## Ubiquitin-conjugating enzyme E2 D4 (UBE2D4) in Homo sapiens

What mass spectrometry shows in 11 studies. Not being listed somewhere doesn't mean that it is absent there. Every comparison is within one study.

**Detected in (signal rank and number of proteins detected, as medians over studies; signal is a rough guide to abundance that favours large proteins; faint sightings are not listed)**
* SW1463 cells	rank 2500 of 8600 (1 study)
* MIA PaCa-2 cells	rank 3100 of 8600 (1 study)
* dorsolateral prefrontal cortex	rank 1800 of 2800 (1 study)
* PSN1 cells	rank 3400 of 8900 (1 study)
* Merkel cell carcinoma xenograft tumor (Homo sapiens with Mus musculus)	rank 4700 of 11000 (1 study)
* liver sinusoidal endothelial cells	rank 4700 of 6800 (1 study)
* MM.1S cells	rank 5400 of 8300 (1 study)

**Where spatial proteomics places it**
* cytosol	U2OS cells, NCI-H2009 cells

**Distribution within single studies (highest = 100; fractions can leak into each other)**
* haematopoietic and lymphoid cancer cell lines 100, autonomic ganglia cancer cell lines 78, stomach cancer cell lines 70, prostate cancer cell lines 65, down to biliary tract cancer cell lines 30

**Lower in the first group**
* 14 days of differentiation (PBS) vs undifferentiated, in human neural stem cells differentiated in culture for 14 days vs human neural stem cells in culture: 1.5x (n=3)
* squamous cell carcinoma vs adenocarcinoma, in early-stage non-small cell lung cancer tumours: 1.3x (n=32)

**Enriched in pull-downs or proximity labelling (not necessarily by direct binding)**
* ubiquitin pull-down vs empty beads, in Strep-Tactin pull-downs from human HEK293T cell lysate: quantified only in ubiquitin (n=3)